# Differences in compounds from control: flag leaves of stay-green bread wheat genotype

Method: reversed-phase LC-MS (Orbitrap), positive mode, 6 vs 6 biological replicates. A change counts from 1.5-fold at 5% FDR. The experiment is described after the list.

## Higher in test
Tryptophan	13x
Serotonin	11x
Agmatine sulfate	9.5x
Thiamine	6.4x
Kynurenine	6.4x
Tyramine	5.5x
Lysine	5x
Ornithine	5x
Uric acid	4.5x
Arginine	3.9x
5-Hydroxytryptophan	3.7x
5'-Deoxyadenosine	3.6x
Kynurenic acid	3.4x
Deoxycytidine	3.4x
3-Hydroxykynurenine	3x
CAR 3:0	2.7x
Glutamine	2.6x
Leucine	2.5x
N-Acetylputrescine	2.4x
Proline	2.2x
3-Ureidopropionic acid	2.1x
Isoleucine	2.1x
Pipecolic acid	2x
Methionine	1.9x
Histidine	1.8x
Leucylproline	1.8x
Homocysteine	1.7x
Ibuprofen	1.7x
LL-2,6-Diaminoheptanedioic acid	1.6x
4-Guanidinobutanoic acid	1.6x
Indolepyruvic acid	1.6x
trans-Cinnamaldehyde	1.6x
Methylhistidine	1.6x

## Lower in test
O-Acetylserine	5.9x
Pantothenic acid	2.5x
GABA	2.5x
N-Acetylarginine	2.4x
Phosphocholine	2.3x
Isocitric acid	2.2x
Syringic acid	2.2x
N-Formylkynurenine	2.1x
Quinic acid	2.1x
5-Hydroxyindoleacetic acid	2.1x
Xanthurenic acid	2x
Nicotinamide	1.8x
Anthranilic acid or 4-Aminobenzoic acid	1.8x
Aspartic acid	1.7x
Caffeic acid	1.7x
Anthranilic acid	1.6x
Raffinose	1.6x
Nicotinic acid	1.6x
Adenine	1.5x
Spermidine	1.5x

The two groups: high temperature vs control temperature, 10 days. Flag leaves of a stay-green bread wheat genotype were collected after 10 days at either high temperature (36 °C day/28 °C night) or control temperature (24 °C day/18 °C night), with the treatment beginning at anthesis under full irrigation. Stay-green lines retain chlorophyll and delay leaf senescence. Leaf extracts were analysed by reversed-phase LC-MS in positive ion mode.

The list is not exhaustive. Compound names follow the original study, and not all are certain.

Tryptophan, serotonin and kynurenine rise strongly after ten days of heat. Arginine-family compounds also increase, among them agmatine, ornithine and arginine itself, along with lysine and the amines tyramine and N-acetylputrescine. O-acetylserine, the precursor of cysteine synthesis, and GABA decline.